**ASS1, Argininosuccinate synthase, Bos taurus**

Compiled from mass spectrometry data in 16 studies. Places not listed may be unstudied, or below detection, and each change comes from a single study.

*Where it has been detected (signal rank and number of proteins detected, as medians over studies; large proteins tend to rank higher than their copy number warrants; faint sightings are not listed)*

kidney  no. 27 of 5200 (1 study)
liver  no. 89 of 720 (1 study)
MDBK cells  no. 250 of 3100 (1 study)
MDBK cells (Bos taurus with Caprine alphaherpesvirus 1)  no. 280 of 3100 (1 study)
blood serum  no. 140 of 400 (1 study)
arcuate nucleus  no. 560 of 4300 (1 study)
rumen wall  no. 240 of 560 (1 study)
anterior pituitary  no. 660 of 3800 (1 study)
submandibular gland  no. 620 of 3100 (1 study)
milk somatic cells  no. 520 of 1500 (1 study)
myoblasts  no. 2700 of 4800 (1 study)
testis  no. 2800 of 4400 (1 study)

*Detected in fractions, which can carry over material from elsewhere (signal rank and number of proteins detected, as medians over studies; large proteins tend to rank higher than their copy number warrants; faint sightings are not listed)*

liver, membranes  no. 84 of 1000 (1 study)
blood serum, filter-retained particles  no. 150 of 1100 (1 study)
fetal bovine serum, small extracellular vesicles  no. 150 of 800 (1 study)

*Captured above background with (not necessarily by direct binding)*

anti-alpha4s pull-down vs OX8 control antibody pull-down, in immunoprecipitates from bovine testis: 7.3-fold (n=4)

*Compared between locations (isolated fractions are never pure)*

endometrium vs oviduct, in Bos taurus decellularized extracellular matrix: 3.8-fold lower (n=10)
outer cortex region 1 vs outer cortex region 2, in insoluble fraction of lens cortex fiber cells from bovine lenses: 170-fold higher (n=4)